## ZNF180 Zinc finger protein 180, Homo sapiens [Q9UJW8]

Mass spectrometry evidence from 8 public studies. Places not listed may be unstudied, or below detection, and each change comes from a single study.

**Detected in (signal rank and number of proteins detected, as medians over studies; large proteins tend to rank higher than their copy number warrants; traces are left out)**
* bone marrow plasma cells | no. 1700 of 3900 (1 study)
* SNU-C5 cells (Homo sapiens with Escherichia coli) | no. 5600 of 9100 (1 study)
* SNU-C5 cells | no. 5400 of 8000 (1 study)

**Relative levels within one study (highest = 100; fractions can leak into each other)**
* HCC1419 cells 100, BT-20 cells 71, HCC1143 cells 61, CAL-51 cells 61, down to T47D cells 27
* Kasumi-10 cells 100, CCRF-HSB-2 cells 44, MOLT-14 cells 43, RCH-ACV cells 43, down to SUP-B15 cells 10

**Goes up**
* doxycycline-induced SPG7 E409Q vs uninduced (DMSO), in human HEK cells with inducible His-tagged SPG7: 1.7x (n=5)

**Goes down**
* talazoparib (50 nM, 48 h) vs DMSO, in human MEL202 uveal melanoma cells with SF3B1 R625G mutation: 1.9x (n=3)

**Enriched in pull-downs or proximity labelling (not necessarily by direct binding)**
* BirA*-FTO pull-down vs NLS-BirA*, in streptavidin BioID pull-downs from human HEK293 T-REx Flp-In cells: quantified only in FTO bait (n=4)
* TurboID-TRIM52 pull-down vs TurboID-EGFP pull-down, both with epoxomicin, in streptavidin pull-downs of biotinylated proteins from human RKO cells expressing TurboID-TRIM52 vs streptavidin pull-downs of biotinylated proteins from human RKO cells expressing TurboID-EGFP: 6.3x (n=3)